murE (UDP-N-acetylmuramoyl-L-alanyl-D-glutamate--2,6-diaminopimelate ligase), Pseudomonas putida

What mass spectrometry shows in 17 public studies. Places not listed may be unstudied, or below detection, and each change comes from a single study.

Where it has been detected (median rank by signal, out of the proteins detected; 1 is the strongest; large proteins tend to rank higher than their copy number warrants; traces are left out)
• cultured cells	rank 430 of 2000 (16 studies, middle half 350 to 580)

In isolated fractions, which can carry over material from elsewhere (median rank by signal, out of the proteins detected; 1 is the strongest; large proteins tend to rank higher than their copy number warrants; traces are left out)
• cultured cells, membranes	rank 93 of 2400 (1 study)

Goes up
• membrane-enriched fraction of cultured Pseudomonas putida BIRD-1 ΔaepXVW mutant cells; 2-aminoethylphosphonate as sole phosphorus source vs low phosphate: 1.5x (n=3)
• Pseudomonas putida KT2440 engineered strain 2595; 24 h vs 8 h in deepwell plates: 1.8x (n=3)
• Pseudomonas putida KT2440 engineered strain 2595; 48 h vs 8 h in deepwell plates: 1.6x (n=3)
• Pseudomonas putida KT2440 engineered strain 2595; 24 h vs 8 h in tubes: 1.7x (n=3)
• Pseudomonas putida KT2440 engineered strain 2595; 48 h vs 8 h in tubes: 2.3x (n=3)

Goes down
• Pseudomonas putida KT2440 cells; 50 uM PQQ vs DMSO, start-phase culture: 1.6x (n=4)